Felis catus PRKCSH (Glucosidase 2 subunit beta) [A0ABI7ZR54]

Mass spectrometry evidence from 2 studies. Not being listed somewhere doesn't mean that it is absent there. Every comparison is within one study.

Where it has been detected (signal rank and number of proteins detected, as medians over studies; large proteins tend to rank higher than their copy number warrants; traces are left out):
• oocytes — no. 160 of 3200 (1 study)
• renal cortex — no. 760 of 2600 (1 study)
• renal medulla — no. 840 of 2400 (1 study)